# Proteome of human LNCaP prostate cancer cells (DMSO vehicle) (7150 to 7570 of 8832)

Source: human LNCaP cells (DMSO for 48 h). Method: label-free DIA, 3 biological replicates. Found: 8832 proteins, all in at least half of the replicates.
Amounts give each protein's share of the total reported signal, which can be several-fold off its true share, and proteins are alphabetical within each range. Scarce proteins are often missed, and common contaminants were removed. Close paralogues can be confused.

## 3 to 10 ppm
gene_name	accession	description
AASDH	Q4L235	Beta-alanine-activating enzyme
ABCA12	Q86UK0	Glucosylceramide transporter ABCA12
ABCG1	P45844	ATP-binding cassette sub-family G member 1
ABHD14A	Q9BUJ0	Protein ABHD14A
ABHD17C	Q6PCB6	Alpha/beta hydrolase domain-containing protein 17C
ABI2	Q9NYB9	Abl interactor 2
ACSL6	Q9UKU0	Long-chain-fatty-acid--CoA ligase 6
ACTR3B	Q9P1U1	Actin-related protein 3B
ADCK2	Q7Z695	Uncharacterized aarF domain-containing protein kinase 2
ADCY6	O43306	Adenylate cyclase type 6
ADCY9	O60503	Adenylate cyclase type 9
ADGRG1	Q9Y653	Adhesion G-protein coupled receptor G1
ADPRM	Q3LIE5	Manganese-dependent ADP-ribose/CDP-alcohol diphosphatase
ADRB2	P07550	Beta-2 adrenergic receptor
AGGF1	Q8N302	Angiogenic factor with G patch and FHA domains 1
ALG14	Q96F25	UDP-N-acetylglucosamine transferase subunit ALG14
ALG3	Q92685	Dol-P-Man:Man(5)GlcNAc(2)-PP-Dol alpha-1,3-mannosyltransferase
ALPK3	Q96L96	Alpha-protein kinase 3
ALS2	Q96Q42	Alsin
ANKRD10	Q9NXR5	Ankyrin repeat domain-containing protein 10
ANKRD50	Q9ULJ7	Ankyrin repeat domain-containing protein 50
ANXA9	O76027	Annexin A9
AP4B1	Q9Y6B7	AP-4 complex subunit beta-1
AP4E1	Q9UPM8	AP-4 complex subunit epsilon-1
APBB1	O00213	Amyloid beta precursor protein binding family B member 1
APC	P25054	Adenomatous polyposis coli protein
APPBP2	Q92624	Amyloid protein-binding protein 2
ARHGAP11A	Q6P4F7	Rho GTPase-activating protein 11A
ARHGAP44	Q17R89	Rho GTPase-activating protein 44
ARL13B	Q3SXY8	ADP-ribosylation factor-like protein 13B
ASB8	Q9H765	Ankyrin repeat and SOCS box protein 8
ASXL1	Q8IXJ9	Polycomb group protein ASXL1
ASXL2	Q76L83	Putative Polycomb group protein ASXL2
ATF7	P17544	Cyclic AMP-dependent transcription factor ATF-7
ATP5IF1	Q9UII2	ATPase inhibitor, mitochondrial
ATP7B	P35670	Copper-transporting ATPase 2
ATXN1	P54253	Ataxin-1
B9D1	Q9UPM9	B9 domain-containing protein 1
BAP1	Q92560	Ubiquitin carboxyl-terminal hydrolase BAP1
BCAP29	Q9UHQ4	B-cell receptor-associated protein 29
BCL10	O95999	B-cell lymphoma/leukemia 10
BCL2L12	Q9HB09	Bcl-2-like protein 12
BCL3	P20749	B-cell lymphoma 3 protein
BLOC1S2	Q6QNY1	Biogenesis of lysosome-related organelles complex 1 subunit 2
BMAL1	O00327	Basic helix-loop-helix ARNT-like protein 1
BMP2K	Q9NSY1	BMP-2-inducible protein kinase
BTG1	P62324	Protein BTG1
BUB1	O43683	Mitotic checkpoint serine/threonine-protein kinase BUB1
C18orf21	Q32NC0	UPF0711 protein C18orf21
C1RL	Q9NZP8	Complement C1r subcomponent-like protein
CAAP1	Q9H8G2	Caspase activity and apoptosis inhibitor 1
CACUL1	Q86Y37	CDK2-associated and cullin domain-containing protein 1
CAMK2B	Q13554	Calcium/calmodulin-dependent protein kinase type II subunit beta
CAMK2N1	Q7Z7J9	Calcium/calmodulin-dependent protein kinase II inhibitor 1
CAPN13	Q6MZZ7	Calpain-13
CAPRIN2	Q6IMN6	Caprin-2
CARD10	Q9BWT7	Caspase recruitment domain-containing protein 10
CARD14	Q9BXL6	Caspase recruitment domain-containing protein 14
CASP4	P49662	Caspase-4
CASTOR1	Q8WTX7	Cytosolic arginine sensor for mTORC1 subunit 1
CBFA2T2	O43439	Protein CBFA2T2
CBLB	Q13191	E3 ubiquitin-protein ligase CBL-B
CCDC125	Q86Z20	Coiled-coil domain-containing protein 125
CD58	P19256	Lymphocyte function-associated antigen 3
CDIN1	Q9Y2V0	CDAN1-interacting nuclease 1
CDPF1	Q6NVV7	Cysteine-rich DPF motif domain-containing protein 1
CDR2	Q01850	Cerebellar degeneration-related protein 2
CDS1	Q92903	Phosphatidate cytidylyltransferase 1
CEP250	Q9BV73	Centrosome-associated protein CEP250
CEP57	Q86XR8	Centrosomal protein of 57 kDa
CEP70	Q8NHQ1	Centrosomal protein of 70 kDa
CETN3	O15182	Centrin-3
CFAP410	O43822	Cilia- and flagella-associated protein 410
CHPF2	Q9P2E5	Chondroitin sulfate glucuronyltransferase
CIC	Q96RK0	Protein capicua homolog
CIR1	Q86X95	Corepressor interacting with RBPJ 1
CLASP1	Q7Z460	CLIP-associating protein 1
CLK4	Q9HAZ1	Dual specificity protein kinase CLK4
CLSTN3	Q9BQT9	Calsyntenin-3
CLUAP1	Q96AJ1	Clusterin-associated protein 1
CNKSR2	Q8WXI2	Connector enhancer of kinase suppressor of ras 2
CNNM2	Q9H8M5	Metal transporter CNNM2
CNTNAP3B/CNTNAP3	Q96NU0	Contactin-associated protein-like 3B
COL6A2	P12110	Collagen alpha-2(VI) chain
COMMD8	Q9NX08	COMM domain-containing protein 8
CPE	P16870	Carboxypeptidase E
CPEB3	Q8NE35	Cytoplasmic polyadenylation element-binding protein 3
CRYBG1	Q9Y4K1	Beta/gamma crystallin domain-containing protein 1
CRYM	Q14894	Ketimine reductase mu-crystallin
CSGALNACT2	Q8N6G5	Chondroitin sulfate N-acetylgalactosaminyltransferase 2
CTDSPL	O15194	CTD small phosphatase-like protein
DDIT4	Q9NX09	DNA damage-inducible transcript 4 protein
DENND1A	Q8TEH3	DENN domain-containing protein 1A
DGCR2	P98153	Integral membrane protein DGCR2/IDD
DGKZ	Q13574	Diacylglycerol kinase zeta
DIPK1B	Q5VUD6	Divergent protein kinase domain 1B
DNA2	P51530	DNA replication ATP-dependent helicase/nuclease DNA2
DNAJB14	Q8TBM8	DnaJ homolog subfamily B member 14
DNAJC14	Q6Y2X3	DnaJ homolog subfamily C member 14
DNAJC15	Q9Y5T4	DnaJ homolog subfamily C member 15
DNMT3B	Q9UBC3	DNA (cytosine-5)-methyltransferase 3B
DOK1	Q99704	Docking protein 1
DOLK	Q9UPQ8	Dolichol kinase
DOP1A	Q5JWR5	Protein DOP1A
DPH7	Q9BTV6	Diphthine methyltransferase
DSC2	Q02487	Desmocollin-2
DST	Q03001	Dystonin
DTWD1	Q8N5C7	tRNA-uridine aminocarboxypropyltransferase 1
DTX2	Q86UW9	Probable E3 ubiquitin-protein ligase DTX2
DUSP14	O95147	Dual specificity protein phosphatase 14
DUSP22	Q9NRW4	Dual specificity protein phosphatase 22
DUSP9	Q99956	Dual specificity protein phosphatase 9
EAF1	Q96JC9	ELL-associated factor 1
EBAG9	O00559	Receptor-binding cancer antigen expressed on SiSo cells
EHD3	Q9NZN3	EH domain-containing protein 3
ELAPOR2	A8MWY0	Endosome/lysosome-associated apoptosis and autophagy regulator family member 2
ELF3	P78545	ETS-related transcription factor Elf-3
EME1	Q96AY2	Structure-specific endonuclease subunit EME1
EPHA6	Q9UF33	Ephrin type-A receptor 6
EPS8	Q12929	Epidermal growth factor receptor kinase substrate 8
ERBB3	P21860	Receptor tyrosine-protein kinase erbB-3
ESPL1	Q14674	Separin
EXT1	Q16394	Exostosin-1
FAM161A	Q3B820	Protein FAM161A
FAM171A2	A8MVW0	Protein FAM171A2
FASTK	Q14296	Fas-activated serine/threonine kinase
FAT1	Q14517	Protocadherin Fat 1
FBXL19	Q6PCT2	F-box/LRR-repeat protein 19
FBXO42	Q6P3S6	F-box only protein 42
FBXO6	Q9NRD1	F-box only protein 6
FEM1A	Q9BSK4	Protein fem-1 homolog A
FER	P16591	Tyrosine-protein kinase Fer
FHL3	Q13643	Four and a half LIM domains protein 3
FICD	Q9BVA6	Protein adenylyltransferase FICD
FIZ1	Q96SL8	Flt3-interacting zinc finger protein 1
FKBPL	Q9UIM3	FK506-binding protein-like
FKTN	O75072	Ribitol-5-phosphate transferase FKTN
FMO5	P49326	Flavin-containing monooxygenase 5
FOXJ2	Q9P0K8	Forkhead box protein J2
FOXJ3	Q9UPW0	Forkhead box protein J3
FOXM1	Q08050	Forkhead box protein M1
GALNT4	Q8N4A0	Polypeptide N-acetylgalactosaminyltransferase 4
GAREM1	Q9H706	GRB2-associated and regulator of MAPK protein 1
GCH1	P30793	GTP cyclohydrolase 1
GFOD1	Q9NXC2	Glucose-fructose oxidoreductase domain-containing protein 1
GGA3	Q9NZ52	ADP-ribosylation factor-binding protein GGA3
GLRX2	Q9NS18	Glutaredoxin-2, mitochondrial
GNG7	O60262	Guanine nucleotide-binding protein G(I)/G(S)/G(O) subunit gamma-7
GPBP1	Q86WP2	Vasculin
GPC1	P35052	Glypican-1
GRHL1	Q9NZI5	Grainyhead-like protein 1 homolog
GTF2IRD1	Q9UHL9	General transcription factor II-I repeat domain-containing protein 1
GTF3C6	Q969F1	General transcription factor 3C polypeptide 6
GZF1	Q9H116	GDNF-inducible zinc finger protein 1
HDAC11	Q96DB2	Histone deacetylase 11
HDAC7	Q8WUI4	Histone deacetylase 7
HERPUD1	Q15011	Homocysteine-responsive endoplasmic reticulum-resident ubiquitin-like domain member 1 protein
HLA-DMB	P28068	HLA class II histocompatibility antigen, DM beta chain
HMGN1	P05114	Non-histone chromosomal protein HMG-14
HPS1	Q92902	BLOC-3 complex member HPS1
HYCC2	Q8IXS8	Hyccin 2
IL10RB	Q08334	Interleukin-10 receptor subunit beta
IL17RA	Q96F46	Interleukin-17 receptor A
IL6ST	P40189	Interleukin-6 receptor subunit beta
IQCE	Q6IPM2	IQ domain-containing protein E
IRF5	Q13568	Interferon regulatory factor 5
JAK2	O60674	Tyrosine-protein kinase JAK2
JARID2	Q92833	Protein Jumonji
JUNB	P17275	Transcription factor JunB
KAT6B	Q8WYB5	Histone acetyltransferase KAT6B
KBTBD2	Q8IY47	Kelch repeat and BTB domain-containing protein 2
KCNAB2	Q13303	Voltage-gated potassium channel subunit beta-2
KDELR1	P24390	ER lumen protein-retaining receptor 1
KDF1	Q8NAX2	Keratinocyte differentiation factor 1
KICS2	Q96MD2	KICSTOR subunit 2
KIF13A	Q9H1H9	Kinesin-like protein KIF13A
KIF20B	Q96Q89	Kinesin-like protein KIF20B
KLF16	Q9BXK1	Krueppel-like factor 16
KLF3	P57682	Krueppel-like factor 3
KLHL15	Q96M94	Kelch-like protein 15
KLHL26	Q53HC5	Kelch-like protein 26
KLHL36	Q8N4N3	Kelch-like protein 36
KLHL7	Q8IXQ5	Kelch-like protein 7
KLHL8	Q9P2G9	Kelch-like protein 8
KLK2	P20151	Kallikrein-2
KMT5B	Q4FZB7	Histone-lysine N-methyltransferase KMT5B
L3HYPDH	Q96EM0	Trans-3-hydroxy-L-proline dehydratase
LCOR	Q96JN0	Ligand-dependent corepressor
LIN37	Q96GY3	Protein lin-37 homolog
LPXN	O60711	Leupaxin
LRG1	P02750	Leucine-rich alpha-2-glycoprotein
LUZP2	Q86TE4	Leucine zipper protein 2
MAB21L4	Q08AI8	Protein mab-21-like 4
MAP3K11	Q16584	Mitogen-activated protein kinase kinase kinase 11
MBNL3	Q9NUK0	Muscleblind-like protein 3
MBTPS2	O43462	Membrane-bound transcription factor site-2 protease
MED13L	Q71F56	Mediator of RNA polymerase II transcription subunit 13-like
MED6	O75586	Mediator of RNA polymerase II transcription subunit 6
MEST	Q5EB52	Mesoderm-specific transcript homolog protein
METTL22	Q9BUU2	Methyltransferase-like protein 22
MEX3D	Q86XN8	RNA-binding protein MEX3D
MIS18A	Q9NYP9	Protein Mis18-alpha
MIS18BP1	Q6P0N0	Mis18-binding protein 1
MKNK2	Q9HBH9	MAP kinase-interacting serine/threonine-protein kinase 2
MKS1	Q9NXB0	Tectonic-like complex member MKS1
MPHOSPH6	Q99547	M-phase phosphoprotein 6
MPHOSPH9	Q99550	M-phase phosphoprotein 9
MRS2	Q9HD23	Magnesium transporter MRS2 homolog, mitochondrial
MTFR2	Q6P444	Mitochondrial fission regulator 2
MYH7B	A7E2Y1	Myosin-7B
NAGPA	Q9UK23	N-acetylglucosamine-1-phosphodiester alpha-N-acetylglucosaminidase
NAIF1	Q69YI7	Nuclear apoptosis-inducing factor 1
NAV3	Q8IVL0	Neuron navigator 3
NBEA	Q8NFP9	Neurobeachin
NCR3LG1	Q68D85	Natural cytotoxicity triggering receptor 3 ligand 1
NEBL	O76041	Nebulette
NEK4	P51957	Serine/threonine-protein kinase Nek4
NEU3	Q9UQ49	Sialidase-3
NFKBIL1	Q9UBC1	NF-kappa-B inhibitor-like protein 1
NLGN2	Q8NFZ4	Neuroligin-2
NOL12	Q9UGY1	Nucleolar protein 12
NPHP4	O75161	Nephrocystin-4
NSRP1	Q9H0G5	Nuclear speckle splicing regulatory protein 1
NUDT22	Q9BRQ3	Uridine diphosphate glucose pyrophosphatase NUDT22
OBI1	Q5W0B1	ORC ubiquitin ligase 1
OGG1	O15527	N-glycosylase/DNA lyase
OIP5	O43482	Protein Mis18-beta
OPHN1	O60890	Oligophrenin-1
PCGF6	Q9BYE7	Polycomb group RING finger protein 6
PDE10A	Q9Y233	cAMP and cAMP-inhibited cGMP 3',5'-cyclic phosphodiesterase 10A
PEX12	O00623	Peroxisome assembly protein 12
PHACTR2	O75167	Phosphatase and actin regulator 2
PHC1	P78364	Polyhomeotic-like protein 1
PHF20L1	A8MW92	PHD finger protein 20-like protein 1
PHLPP1	O60346	PH domain leucine-rich repeat-containing protein phosphatase 1
PIAS3	Q9Y6X2	E3 SUMO-protein ligase PIAS3
PKIB	Q9C010	cAMP-dependent protein kinase inhibitor beta
PKNOX1	P55347	Homeobox protein PKNOX1
PLAAT3	P53816	Phospholipase A and acyltransferase 3
PLCD1	P51178	1-phosphatidylinositol 4,5-bisphosphate phosphodiesterase delta-1
PLEKHH1	Q9ULM0	Pleckstrin homology domain-containing family H member 1
PLPP2	O43688	Phospholipid phosphatase 2
POC1A	Q8NBT0	POC1 centriolar protein homolog A
POC5	Q8NA72	Centrosomal protein POC5
POLM	Q9NP87	DNA-directed DNA/RNA polymerase mu
POMT2	Q9UKY4	Protein O-mannosyl-transferase 2
PPM1L	Q5SGD2	Protein phosphatase 1L
PPP2R3B	Q9Y5P8	Serine/threonine-protein phosphatase 2A regulatory subunit B'' subunit beta
PRDM1	O75626	PR domain zinc finger protein 1
PRDM10	Q9NQV6	PR domain zinc finger protein 10
PRIMPOL	Q96LW4	DNA-directed primase/polymerase protein
PRKCE	Q02156	Protein kinase C epsilon type
PRXL2C	Q7RTV5	Peroxiredoxin-like 2C
PSMC3IP	Q9P2W1	Homologous-pairing protein 2 homolog
PTP4A3	O75365	Protein tyrosine phosphatase type IVA 3
PTS	Q03393	6-pyruvoyl tetrahydrobiopterin synthase
RAP2A	P10114	Ras-related protein Rap-2a
RARA	P10276	Retinoic acid receptor alpha
RASA2	Q15283	Ras GTPase-activating protein 2
RASSF5	Q8WWW0	Ras association domain-containing protein 5
RBM18	Q96H35	Probable RNA-binding protein 18
RBP7	Q96R05	Retinoid-binding protein 7
RCBTB1	Q8NDN9	RCC1 and BTB domain-containing protein 1
RFFL	Q8WZ73	E3 ubiquitin-protein ligase rififylin
RFX7	Q2KHR2	DNA-binding protein RFX7
RHBDF2	Q6PJF5	Inactive rhomboid protein 2
RNASEL	Q05823	2-5A-dependent ribonuclease
RNF11	Q9Y3C5	RING finger protein 11
RNF13	O43567	E3 ubiquitin-protein ligase RNF13
RNF139	Q8WU17	E3 ubiquitin-protein ligase RNF139
RNF141	Q8WVD5	RING finger protein 141
RNF168	Q8IYW5	E3 ubiquitin-protein ligase RNF168
RNF4	P78317	E3 ubiquitin-protein ligase RNF4
RPS6KA6	Q9UK32	Ribosomal protein S6 kinase alpha-6
RSPRY1	Q96DX4	RING finger and SPRY domain-containing protein 1
RTEL1	Q9NZ71	Regulator of telomere elongation helicase 1
RTKN2	Q8IZC4	Rhotekin-2
RTN1	Q16799	Reticulon-1
RYBP	Q8N488	RING1 and YY1-binding protein
SAMD12	Q8N8I0	Sterile alpha motif domain-containing protein 12
SAMD9	Q5K651	Sterile alpha motif domain-containing protein 9
SAMTOR	Q1RMZ1	S-adenosylmethionine sensor upstream of mTORC1
SASS6	Q6UVJ0	Spindle assembly abnormal protein 6 homolog
SCMH1	Q96GD3	Polycomb protein SCMH1
SDE2	Q6IQ49	Splicing regulator SDE2
SDF2	Q99470	Stromal cell-derived factor 2
SELENON	Q9NZV5	Selenoprotein N
SEMA4C	Q9C0C4	Semaphorin-4C
SEMA4D	Q92854	Semaphorin-4D
SESTD1	Q86VW0	SEC14 domain and spectrin repeat-containing protein 1
SH3BP2	P78314	SH3 domain-binding protein 2
SHPRH	Q149N8	E3 ubiquitin-protein ligase SHPRH
SIAH1	Q8IUQ4	E3 ubiquitin-protein ligase SIAH1
SIKE1	Q9BRV8	Suppressor of IKBKE 1
SLC16A10	Q8TF71	Monocarboxylate transporter 10
SLC1A1	P43005	Excitatory amino acid transporter 3
SLC25A28	Q96A46	Mitoferrin-2
SLC26A1	Q9H2B4	Sulfate anion transporter 1
SLC29A2	Q14542	Equilibrative nucleoside transporter 2
SLC35A1	P78382	CMP-sialic acid transporter
SLC35A3	Q9Y2D2	UDP-N-acetylglucosamine transporter
SLC35F6	Q8N357	Solute carrier family 35 member F6
SLC36A1	Q7Z2H8	Proton-coupled amino acid transporter 1
SLC38A7	Q9NVC3	Sodium-coupled neutral amino acid transporter 7
SLC39A3	Q9BRY0	Zinc transporter ZIP3
SLC66A3	Q8N755	Solute carrier family 66 member 3
SLU7	O95391	Pre-mRNA-splicing factor SLU7
SMAD3	P84022	Mothers against decapentaplegic homolog 3
SMARCD3	Q6STE5	SWI/SNF-related matrix-associated actin-dependent regulator of chromatin subfamily D member 3
SNAPC1	Q16533	snRNA-activating protein complex subunit 1
SNAPC2	Q13487	snRNA-activating protein complex subunit 2
SOD3	P08294	Extracellular superoxide dismutase [Cu-Zn]
SOWAHC	Q53LP3	Ankyrin repeat domain-containing protein SOWAHC
SPATA13	Q96N96	Spermatogenesis-associated protein 13
SPOP	O43791	Speckle-type POZ protein
SREBF2	Q12772	Sterol regulatory element-binding protein 2
SRRD	Q9UH36	SRR1-like protein
STN1	Q9H668	CST complex subunit STN1
STRADA	Q7RTN6	STE20-related kinase adapter protein alpha
STRADB	Q9C0K7	STE20-related kinase adapter protein beta
STRIP2	Q9ULQ0	Striatin-interacting protein 2
SUCO	Q9UBS9	SUN domain-containing ossification factor
SUPT20H	Q8NEM7	Transcription factor SPT20 homolog
SVIL	O95425	Supervillin
SYNE3	Q6ZMZ3	Nesprin-3
TAF1A	Q15573	TATA box-binding protein-associated factor RNA polymerase I subunit A
TAF8	Q7Z7C8	Transcription initiation factor TFIID subunit 8
TASP1	Q9H6P5	Threonine aspartase 1
TBC1D20	Q96BZ9	TBC1 domain family member 20
TBC1D22B	Q9NU19	TBC1 domain family member 22B
TBC1D8B	Q0IIM8	TBC1 domain family member 8B
TEN1	Q86WV5	CST complex subunit TEN1
TEP1	Q99973	Telomerase protein component 1
TESC	Q96BS2	Calcineurin B homologous protein 3
THAP4	Q8WY91	Peroxynitrite isomerase THAP4
THAP9	Q9H5L6	DNA transposase THAP9
THNSL2	Q86YJ6	Threonine synthase-like 2
THUMPD2	Q9BTF0	U6 snRNA (guanine-N(2))-methyltransferase THUMPD2
TIGD2	Q4W5G0	Tigger transposable element-derived protein 2
TINF2	Q9BSI4	TERF1-interacting nuclear factor 2
TIPIN	Q9BVW5	TIMELESS-interacting protein
TLCD3A	Q8TBR7	TLC domain-containing protein 3A
TLCD4	Q96MV1	TLC domain-containing protein 4
TLN2	Q9Y4G6	Talin-2
TMBIM6	P55061	Bax inhibitor 1
TMC6	Q7Z403	Transmembrane channel-like protein 6
TMEM131L	A2VDJ0	Transmembrane protein 131-like
TMEM248	Q9NWD8	Transmembrane protein 248
TMEM268	Q5VZI3	Transmembrane protein 268
TMEM35B	Q8NCS4	Transmembrane protein 35B
TMEM59	Q9BXS4	Transmembrane protein 59
TMEM63A	O94886	Mechanosensitive cation channel TMEM63A
TMEM63C	Q9P1W3	Osmosensitive cation channel TMEM63C
TPK1	Q9H3S4	Thiamine pyrophosphokinase 1
TRAF7	Q6Q0C0	E3 ubiquitin-protein ligase TRAF7
TRAK2	O60296	Trafficking kinesin-binding protein 2
TRAM2	Q15035	Translocating chain-associated membrane protein 2
TRERF1	Q96PN7	Transcriptional-regulating factor 1
TRIM41	Q8WV44	E3 ubiquitin-protein ligase TRIM41
TTC28	Q96AY4	Tetratricopeptide repeat protein 28
TUBD1	Q9UJT1	Tubulin delta chain
TULP3	O75386	Tubby-related protein 3
TWSG1	Q9GZX9	Twisted gastrulation protein homolog 1
UBXN2A	P68543	UBX domain-containing protein 2A
UHMK1	Q8TAS1	Serine/threonine-protein kinase Kist
ULBP1	Q9BZM6	UL16-binding protein 1
UNC119	Q13432	Protein unc-119 homolog A
UNK	Q9C0B0	RING finger protein unkempt homolog
UNKL	Q9H9P5	Putative E3 ubiquitin-protein ligase UNKL
USP1	O94782	Ubiquitin carboxyl-terminal hydrolase 1
USP20	Q9Y2K6	Ubiquitin carboxyl-terminal hydrolase 20
USP42	Q9H9J4	Ubiquitin carboxyl-terminal hydrolase 42
VDR	P11473	Vitamin D3 receptor
VWA1	Q6PCB0	von Willebrand factor A domain-containing protein 1
WDR83	Q9BRX9	WD repeat domain-containing protein 83
WDTC1	Q8N5D0	WD and tetratricopeptide repeats protein 1
WNT5A	P41221	Protein Wnt-5a
WNT7A	O00755	Protein Wnt-7a
WWOX	Q9NZC7	WW domain-containing oxidoreductase
YAE1	Q9NRH1	Protein YAE1 homolog
ZBED5	Q49AG3	Zinc finger BED domain-containing protein 5
ZBTB2	Q8N680	Zinc finger and BTB domain-containing protein 2
ZBTB3	Q9H5J0	Zinc finger and BTB domain-containing protein 3
ZBTB5	O15062	Zinc finger and BTB domain-containing protein 5
ZC3H3	Q8IXZ2	Zinc finger CCCH domain-containing protein 3
ZCCHC10	Q8TBK6	Zinc finger CCHC domain-containing protein 10
ZDHHC6	Q9H6R6	Palmitoyltransferase ZDHHC6
ZFP37	Q9Y6Q3	Zinc finger protein 37 homolog
ZFP64	Q9NTW7	Zinc finger protein 64
ZMIZ2	Q8NF64	Zinc finger MIZ domain-containing protein 2
ZNF101	Q8IZC7	Zinc finger protein 101
ZNF185	O15231	Zinc finger protein 185
ZNF239	Q16600	Zinc finger protein 239
ZNF268	Q14587	Zinc finger protein 268
ZNF280C	Q8ND82	Zinc finger protein 280C
ZNF3	P17036	Zinc finger protein 3
ZNF417	Q8TAU3	Zinc finger protein 417
ZNF446	Q9NWS9	Zinc finger protein 446
ZNF485	Q8NCK3	Zinc finger protein 485
ZNF503	Q96F45	Zinc finger protein 503
ZNF518A	Q6AHZ1	Zinc finger protein 518A
ZNF526	Q8TF50	Zinc finger protein 526
ZNF562	Q6V9R5	Zinc finger protein 562
ZNF57	Q68EA5	Zinc finger protein 57
ZNF580	Q9UK33	Zinc finger protein 580
ZNF584	Q8IVC4	Zinc finger protein 584
ZNF597	Q96LX8	Zinc finger protein 597
ZNF618	Q5T7W0	Zinc finger protein 618
ZNF629	Q9UEG4	Zinc finger protein 629
ZNF652	Q9Y2D9	Zinc finger protein 652
ZNF667	Q5HYK9	Zinc finger protein 667
ZNF691	Q5VV52	Zinc finger protein 691
ZNF696	Q9H7X3	Zinc finger protein 696
ZNF772	Q68DY9	Zinc finger protein 772
ZNF780A	O75290	Zinc finger protein 780A
ZNF813	Q6ZN06	Zinc finger protein 813
ZNF823	P16415	Zinc finger protein 823
ZNF865	P0CJ78	Zinc finger protein 865
ZNG1F	Q4V339	Zinc-regulated GTPase metalloprotein activator 1F
ZSCAN18	Q8TBC5	Zinc finger and SCAN domain-containing protein 18
ZZZ3	Q8IYH5	ZZ-type zinc finger-containing protein 3